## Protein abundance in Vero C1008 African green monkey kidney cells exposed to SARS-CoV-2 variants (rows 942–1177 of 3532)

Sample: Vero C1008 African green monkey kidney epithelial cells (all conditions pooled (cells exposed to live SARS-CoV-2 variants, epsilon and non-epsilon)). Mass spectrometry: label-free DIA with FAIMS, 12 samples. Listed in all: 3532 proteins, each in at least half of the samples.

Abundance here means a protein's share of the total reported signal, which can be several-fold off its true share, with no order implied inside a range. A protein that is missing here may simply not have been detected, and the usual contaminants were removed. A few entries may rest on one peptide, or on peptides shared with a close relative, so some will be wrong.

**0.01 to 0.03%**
{"gene_name": "ACADVL", "name": "Very long-chain specific acyl-CoA dehydrogenase, mitochondrial"}
{"gene_name": "ACOX1", "name": "Peroxisomal acyl-coenzyme A oxidase 1"}
{"gene_name": "ACSL4", "name": "Long-chain-fatty-acid--CoA ligase 4"}
{"gene_name": "ACSS3", "name": "Acyl-CoA synthetase short-chain family member 3, mitochondrial"}
{"gene_name": "ACYP1", "name": "Acylphosphatase-1"}
{"gene_name": "AGK", "name": "Acylglycerol kinase, mitochondrial"}
{"gene_name": "AGRN", "name": "Agrin"}
{"gene_name": "AK3", "name": "GTP:AMP phosphotransferase AK3, mitochondrial"}
{"gene_name": "AKAP12", "name": "A-kinase anchor protein 12"}
{"gene_name": "AP1G1", "name": "AP-1 complex subunit gamma-1"}
{"gene_name": "AP2A1", "name": "AP-2 complex subunit alpha-1"}
{"gene_name": "AP2B1/AP1B1", "name": "AP-2 complex subunit beta"}
{"gene_name": "AP3M1", "name": "AP-3 complex subunit mu-1"}
{"gene_name": "AQP1", "name": "Aquaporin-1"}
{"gene_name": "ARAP1", "name": "Arf-GAP with Rho-GAP domain, ANK repeat and PH domain-containing protein 1"}
{"gene_name": "ARHGAP1", "name": "Rho GTPase-activating protein 1"}
{"gene_name": "ARMT1", "name": "Damage-control phosphatase ARMT1"}
{"gene_name": "ASPH", "name": "Aspartyl/asparaginyl beta-hydroxylase"}
{"gene_name": "BAZ1B", "name": "Tyrosine-protein kinase BAZ1B"}
{"gene_name": "BLMH", "name": "Bleomycin hydrolase"}
{"gene_name": "BPNT1", "name": "3'(2'),5'-bisphosphate nucleotidase 1"}
{"gene_name": "C1QBP", "name": "Complement component 1 Q subcomponent-binding protein, mitochondrial"}
{"gene_name": "CBR3/CBR1", "name": "Carbonyl reductase [NADPH] 3"}
{"gene_name": "CCNK", "name": "Cyclin-K"}
{"gene_name": "CD276", "name": "CD276 antigen"}
{"gene_name": "CDC40", "name": "Pre-mRNA-processing factor 17"}
{"gene_name": "CDH2", "name": "Cadherin-2"}
{"gene_name": "CDK2", "name": "Cyclin-dependent kinase 2"}
{"gene_name": "CETN2", "name": "Centrin-2"}
{"gene_name": "CHCHD5", "name": "Coiled-coil-helix-coiled-coil-helix domain-containing protein 5"}
{"gene_name": "CLNS1A", "name": "Methylosome subunit pICln"}
{"gene_name": "CLPTM1", "name": "Putative lipid scramblase CLPTM1"}
{"gene_name": "COA3", "name": "Cytochrome c oxidase assembly factor 3 homolog, mitochondrial"}
{"gene_name": "COLGALT1", "name": "Procollagen galactosyltransferase 1"}
{"gene_name": "COPS2", "name": "COP9 signalosome complex subunit 2"}
{"gene_name": "CRELD1", "name": "Protein disulfide isomerase CRELD1"}
{"gene_name": "CSDE1", "name": "Cold shock domain-containing protein E1"}
{"gene_name": "CSRP1", "name": "Cysteine and glycine-rich protein 1"}
{"gene_name": "CTSB", "name": "Cathepsin B"}
{"gene_name": "CTTN", "name": "Src substrate cortactin"}
{"gene_name": "CYB5B", "name": "Cytochrome b5 type B"}
{"gene_name": "DAP3", "name": "Small ribosomal subunit protein mS29"}
{"gene_name": "DAZAP1", "name": "DAZ-associated protein 1"}
{"gene_name": "DDAH2", "name": "Putative hydrolase DDAH2"}
{"gene_name": "DDX39B", "name": "Spliceosome RNA helicase DDX39B"}
{"gene_name": "DDX50/DDX21", "name": "ATP-dependent RNA helicase DDX50"}
{"gene_name": "DNAJA1", "name": "DnaJ homolog subfamily A member 1"}
{"gene_name": "DNAJA2", "name": "DnaJ homolog subfamily A member 2"}
{"gene_name": "DNAJA3", "name": "DnaJ homolog subfamily A member 3, mitochondrial"}
{"gene_name": "DNAJC13", "name": "DnaJ homolog subfamily C member 13"}
{"gene_name": "DPP3", "name": "Dipeptidyl peptidase 3"}
{"gene_name": "DPYD", "name": "Dihydropyrimidine dehydrogenase [NADP(+)]"}
{"gene_name": "DSTN", "name": "Destrin"}
{"gene_name": "DUSP3", "name": "Dual specificity protein phosphatase 3"}
{"gene_name": "DUT", "name": "Deoxyuridine 5'-triphosphate nucleotidohydrolase, mitochondrial"}
{"gene_name": "DYNC1LI1", "name": "Cytoplasmic dynein 1 light intermediate chain 1"}
{"gene_name": "DYNLRB1", "name": "Dynein light chain roadblock-type 1"}
{"gene_name": "ECPAS", "name": "Proteasome adapter and scaffold protein ECM29"}
{"gene_name": "EIF2S2", "name": "Eukaryotic translation initiation factor 2 subunit 2"}
{"gene_name": "EIF3I", "name": "Eukaryotic translation initiation factor 3 subunit I"}
{"gene_name": "EIF3J", "name": "Eukaryotic translation initiation factor 3 subunit J"}
{"gene_name": "EIF3M", "name": "Eukaryotic translation initiation factor 3 subunit M"}
{"gene_name": "EIF4E", "name": "Eukaryotic translation initiation factor 4E"}
{"gene_name": "EIF5", "name": "Eukaryotic translation initiation factor 5"}
{"gene_name": "ENOPH1", "name": "Enolase-phosphatase E1"}
{"gene_name": "EPHA2", "name": "Ephrin type-A receptor 2"}
{"gene_name": "EXOSC2", "name": "Exosome complex component RRP4"}
{"gene_name": "FAHD2A", "name": "Oxaloacetate tautomerase FAHD2A, mitochondrial"}
{"gene_name": "FLII", "name": "Protein flightless-1 homolog"}
{"gene_name": "FUBP1", "name": "Far upstream element-binding protein 1"}
{"gene_name": "FUBP3", "name": "Far upstream element-binding protein 3"}
{"gene_name": "FXR1", "name": "RNA-binding protein FXR1"}
{"gene_name": "G3BP1", "name": "Ras GTPase-activating protein-binding protein 1"}
{"gene_name": "GALE", "name": "UDP-glucose 4-epimerase"}
{"gene_name": "GNAI2/GNAI3/GNAI1", "name": "Guanine nucleotide-binding protein G(i) subunit alpha-2"}
{"gene_name": "GNB1", "name": "Guanine nucleotide-binding protein G(I)/G(S)/G(T) subunit beta-1"}
{"gene_name": "GPAT3", "name": "Glycerol-3-phosphate acyltransferase 3"}
{"gene_name": "GSPT1", "name": "Eukaryotic peptide chain release factor GTP-binding subunit ERF3A"}
{"gene_name": "GSPT2", "name": "Eukaryotic peptide chain release factor GTP-binding subunit ERF3B"}
{"gene_name": "GSS", "name": "Glutathione synthetase"}
{"gene_name": "GSTO1", "name": "Glutathione S-transferase omega-1"}
{"gene_name": "H1-10", "name": "Histone H1.10"}
{"gene_name": "H6PD", "name": "GDH/6PGL endoplasmic bifunctional protein"}
{"gene_name": "HAGH", "name": "Hydroxyacylglutathione hydrolase, mitochondrial"}
{"gene_name": "HCFC1", "name": "Host cell factor 1"}
{"gene_name": "HEATR1", "name": "HEAT repeat-containing protein 1"}
{"gene_name": "HIBADH", "name": "3-hydroxyisobutyrate dehydrogenase, mitochondrial"}
{"gene_name": "HIGD1A", "name": "HIG1 domain family member 1A, mitochondrial"}
{"gene_name": "HINT2", "name": "Adenosine 5'-monophosphoramidase HINT2"}
{"gene_name": "HIP1", "name": "Huntingtin-interacting protein 1"}
{"gene_name": "HK1", "name": "Hexokinase-1"}
{"gene_name": "HLA-B/HLA-H/HLA-C/…", "name": "HLA class I histocompatibility antigen, B alpha chain"}
{"gene_name": "HNF1B", "name": "Hepatocyte nuclear factor 1-beta"}
{"gene_name": "HNRNPDL", "name": "Heterogeneous nuclear ribonucleoprotein D-like"}
{"gene_name": "HSPA14", "name": "Heat shock 70 kDa protein 14"}
{"gene_name": "IPO4", "name": "Importin-4"}
{"gene_name": "ITPR3", "name": "Inositol 1,4,5-trisphosphate-gated calcium channel ITPR3"}
{"gene_name": "KHDRBS1", "name": "KH domain-containing, RNA-binding, signal transduction-associated protein 1"}
{"gene_name": "KPNA3", "name": "Importin subunit alpha-4"}
{"gene_name": "KTN1", "name": "Kinectin"}
{"gene_name": "LDAH", "name": "Lipid droplet-associated hydrolase"}
{"gene_name": "LPCAT4", "name": "Lysophospholipid acyltransferase LPCAT4"}
{"gene_name": "LRP1", "name": "Prolow-density lipoprotein receptor-related protein 1"}
{"gene_name": "LRPAP1", "name": "Alpha-2-macroglobulin receptor-associated protein"}
{"gene_name": "MACROD1", "name": "ADP-ribose glycohydrolase MACROD1"}
{"gene_name": "MAPK1", "name": "Mitogen-activated protein kinase 1"}
{"gene_name": "METAP1", "name": "Methionine aminopeptidase 1"}
{"gene_name": "MGST3", "name": "Glutathione S-transferase 3, mitochondrial"}
{"gene_name": "MKI67", "name": "Proliferation marker protein Ki-67"}
{"gene_name": "MMS19", "name": "MMS19 nucleotide excision repair protein homolog"}
{"gene_name": "MOB1B/MOB1A", "name": "MOB kinase activator 1B"}
{"gene_name": "MOV10", "name": "Helicase MOV-10"}
{"gene_name": "MPDU1", "name": "Mannose-P-dolichol utilization defect 1 protein"}
{"gene_name": "MRPL11", "name": "Large ribosomal subunit protein uL11m"}
{"gene_name": "MRPL38", "name": "Large ribosomal subunit protein mL38"}
{"gene_name": "MRPS17", "name": "Small ribosomal subunit protein uS17m"}
{"gene_name": "MRPS28", "name": "Small ribosomal subunit protein bS1m"}
{"gene_name": "MTHFD2", "name": "Bifunctional methylenetetrahydrofolate dehydrogenase/cyclohydrolase, mitochondrial"}
{"gene_name": "MYBBP1A", "name": "Myb-binding protein 1A"}
{"gene_name": "MYO1E", "name": "Unconventional myosin-Ie"}
{"gene_name": "NAP1L4", "name": "Nucleosome assembly protein 1-like 4"}
{"gene_name": "NAPA", "name": "Alpha-soluble NSF attachment protein"}
{"gene_name": "NCKAP1", "name": "Nck-associated protein 1"}
{"gene_name": "NDUFS3", "name": "NADH dehydrogenase [ubiquinone] iron-sulfur protein 3, mitochondrial"}
{"gene_name": "NDUFV2", "name": "NADH dehydrogenase [ubiquinone] flavoprotein 2, mitochondrial"}
{"gene_name": "NIPSNAP1", "name": "Protein NipSnap homolog 1"}
{"gene_name": "NLE1", "name": "Notchless protein homolog 1"}
{"gene_name": "NOP56", "name": "Nucleolar protein 56"}
{"gene_name": "NTMT1", "name": "N-terminal Xaa-Pro-Lys N-methyltransferase 1"}
{"gene_name": "NTPCR", "name": "Cancer-related nucleoside-triphosphatase"}
{"gene_name": "NUDT5", "name": "ADP-sugar pyrophosphatase"}
{"gene_name": "NUMA1", "name": "Nuclear mitotic apparatus protein 1"}
{"gene_name": "NUP107", "name": "Nuclear pore complex protein Nup107"}
{"gene_name": "OGDHL", "name": "2-oxoglutarate dehydrogenase-like, mitochondrial"}
{"gene_name": "OPLAH", "name": "5-oxoprolinase"}
{"gene_name": "PABPC4", "name": "Polyadenylate-binding protein 4"}
{"gene_name": "PAPOLA", "name": "Poly(A) polymerase alpha"}
{"gene_name": "PDCD11", "name": "Protein RRP5 homolog"}
{"gene_name": "PDCD5", "name": "Programmed cell death protein 5"}
{"gene_name": "PDCD6", "name": "Programmed cell death protein 6"}
{"gene_name": "PDE12", "name": "2',5'-phosphodiesterase 12"}
{"gene_name": "PECR", "name": "Peroxisomal trans-2-enoyl-CoA reductase"}
{"gene_name": "PEPD", "name": "Xaa-Pro dipeptidase"}
{"gene_name": "PES1", "name": "Pescadillo homolog"}
{"gene_name": "PFAS", "name": "Phosphoribosylformylglycinamidine synthase"}
{"gene_name": "PHF6", "name": "PHD finger protein 6"}
{"gene_name": "PLCB3", "name": "1-phosphatidylinositol 4,5-bisphosphate phosphodiesterase beta-3"}
{"gene_name": "PLIN3", "name": "Perilipin-3"}
{"gene_name": "PLS3", "name": "Plastin-3"}
{"gene_name": "PNO1", "name": "RNA-binding protein PNO1"}
{"gene_name": "PNPO", "name": "Pyridoxine-5'-phosphate oxidase"}
{"gene_name": "PNPT1", "name": "Polyribonucleotide nucleotidyltransferase 1, mitochondrial"}
{"gene_name": "POLR2A", "name": "DNA-directed RNA polymerase II subunit RPB1"}
{"gene_name": "PPA2", "name": "Inorganic pyrophosphatase 2, mitochondrial"}
{"gene_name": "PPID", "name": "Peptidyl-prolyl cis-trans isomerase D"}
{"gene_name": "PPL", "name": "Periplakin"}
{"gene_name": "PPM1G", "name": "Protein phosphatase 1G"}
{"gene_name": "PPME1", "name": "Protein phosphatase methylesterase 1"}
{"gene_name": "PPP1R14B", "name": "Protein phosphatase 1 regulatory subunit 14B"}
{"gene_name": "PPP2R2A/PPP2R2D", "name": "Serine/threonine-protein phosphatase 2A 55 kDa regulatory subunit B alpha isoform"}
{"gene_name": "PPP4C/PPP2CB/PPP2CA", "name": "Serine/threonine-protein phosphatase 4 catalytic subunit"}
{"gene_name": "PQBP1", "name": "Polyglutamine-binding protein 1"}
{"gene_name": "PRMT5", "name": "Protein arginine N-methyltransferase 5"}
{"gene_name": "PRPF40A", "name": "Pre-mRNA-processing factor 40 homolog A"}
{"gene_name": "PRPF6", "name": "Pre-mRNA-processing factor 6"}
{"gene_name": "PRPS2", "name": "Ribose-phosphate pyrophosphokinase 2"}
{"gene_name": "PRPSAP2", "name": "Phosphoribosyl pyrophosphate synthase-associated protein 2"}
{"gene_name": "PSIP1", "name": "PC4 and SFRS1-interacting protein"}
{"gene_name": "PSMA2", "name": "Proteasome subunit alpha type-2"}
{"gene_name": "PSMB6", "name": "Proteasome subunit beta type-6"}
{"gene_name": "PSMC1", "name": "26S proteasome regulatory subunit 4"}
{"gene_name": "PSMD14", "name": "26S proteasome non-ATPase regulatory subunit 14"}
{"gene_name": "PSMD3", "name": "26S proteasome non-ATPase regulatory subunit 3"}
{"gene_name": "PSMD8", "name": "26S proteasome non-ATPase regulatory subunit 8"}
{"gene_name": "PTBP3", "name": "Polypyrimidine tract-binding protein 3"}
{"gene_name": "PTGES2", "name": "Prostaglandin E synthase 2"}
{"gene_name": "PTPA", "name": "Serine/threonine-protein phosphatase 2A activator"}
{"gene_name": "PUS1", "name": "Pseudouridylate synthase 1 homolog"}
{"gene_name": "PYCR2", "name": "Pyrroline-5-carboxylate reductase 2"}
{"gene_name": "QDPR", "name": "Dihydropteridine reductase"}
{"gene_name": "RAB29/RAB32", "name": "Ras-related protein Rab-7L1"}
{"gene_name": "RABL6", "name": "Rab-like protein 6"}
{"gene_name": "RBM4", "name": "RNA-binding protein 4"}
{"gene_name": "RDH11", "name": "Retinol dehydrogenase 11"}
{"gene_name": "RELN", "name": "Reelin"}
{"gene_name": "RETREG3", "name": "Reticulophagy regulator 3"}
{"gene_name": "RMDN3", "name": "Regulator of microtubule dynamics protein 3"}
{"gene_name": "RPL34", "name": "Large ribosomal subunit protein eL34"}
{"gene_name": "RPS21", "name": "Small ribosomal subunit protein eS21"}
{"gene_name": "RPS6KA3", "name": "Ribosomal protein S6 kinase alpha-3"}
{"gene_name": "RRAS", "name": "Ras-related protein R-Ras"}
{"gene_name": "RRS1", "name": "Ribosome biogenesis regulatory protein homolog"}
{"gene_name": "RTRAF", "name": "RNA transcription, translation and transport factor protein"}
{"gene_name": "S100A2", "name": "Protein S100-A2"}
{"gene_name": "SCAF4/SCAF8", "name": "SR-related and CTD-associated factor 4"}
{"gene_name": "SCFD1", "name": "Sec1 family domain-containing protein 1"}
{"gene_name": "SCP2", "name": "Sterol carrier protein 2"}
{"gene_name": "SCRIB", "name": "Protein scribble homolog"}
{"gene_name": "SEC23A", "name": "Protein transport protein Sec23A"}
{"gene_name": "SERPINF1", "name": "Pigment epithelium-derived factor"}
{"gene_name": "SFXN3", "name": "Sideroflexin-3"}
{"gene_name": "SLC25A10", "name": "Mitochondrial dicarboxylate carrier"}
{"gene_name": "SLC3A2", "name": "Amino acid transporter heavy chain SLC3A2"}
{"gene_name": "SNAP23", "name": "Synaptosomal-associated protein 23"}
{"gene_name": "SNU13", "name": "NHP2-like protein 1"}
{"gene_name": "SPATA20", "name": "Spermatogenesis-associated protein 20"}
{"gene_name": "SSR3", "name": "Translocon-associated protein subunit gamma"}
{"gene_name": "STAU1", "name": "Double-stranded RNA-binding protein Staufen homolog 1"}
{"gene_name": "STRBP", "name": "Spermatid perinuclear RNA-binding protein"}
{"gene_name": "STT3A", "name": "Dolichyl-diphosphooligosaccharide--protein glycosyltransferase subunit STT3A"}
{"gene_name": "SUPT5H", "name": "Transcription elongation factor SPT5"}
{"gene_name": "SUPV3L1", "name": "ATP-dependent RNA helicase SUPV3L1, mitochondrial"}
{"gene_name": "TBCA", "name": "Tubulin-specific chaperone A"}
{"gene_name": "TM9SF3", "name": "Transmembrane 9 superfamily member 3"}
{"gene_name": "TMCO1", "name": "Calcium load-activated calcium channel"}
{"gene_name": "TMSB10", "name": "Thymosin beta-10"}
{"gene_name": "TOLLIP", "name": "Toll-interacting protein"}
{"gene_name": "TOMM22", "name": "Mitochondrial import receptor subunit TOM22 homolog"}
{"gene_name": "TOP2B", "name": "DNA topoisomerase 2-beta"}
{"gene_name": "TOR1AIP1", "name": "Torsin-1A-interacting protein 1"}
{"gene_name": "TP53BP1", "name": "TP53-binding protein 1"}
{"gene_name": "TPP2", "name": "Tripeptidyl-peptidase 2"}
{"gene_name": "TSFM", "name": "Elongation factor Ts, mitochondrial"}
{"gene_name": "TUBB4B", "name": "Tubulin beta-4B chain"}
{"gene_name": "TXNDC17", "name": "Thioredoxin domain-containing protein 17"}
{"gene_name": "UHRF2", "name": "E3 ubiquitin-protein ligase UHRF2"}
{"gene_name": "UMPS", "name": "Uridine 5'-monophosphate synthase"}
{"gene_name": "UQCRC2", "name": "Cytochrome b-c1 complex subunit 2, mitochondrial"}
{"gene_name": "USP9X", "name": "Ubiquitin carboxyl-terminal hydrolase 9X"}
{"gene_name": "VASP", "name": "Vasodilator-stimulated phosphoprotein"}
{"gene_name": "VBP1", "name": "Prefoldin subunit 3"}
{"gene_name": "VMA21", "name": "Vacuolar ATPase assembly integral membrane protein VMA21"}
{"gene_name": "VPS13C", "name": "Intermembrane lipid transfer protein VPS13C"}
{"gene_name": "XPNPEP1", "name": "Xaa-Pro aminopeptidase 1"}
{"gene_name": "YARS2", "name": "Tyrosine--tRNA ligase, mitochondrial"}
{"gene_name": "ZYX", "name": "Zyxin"}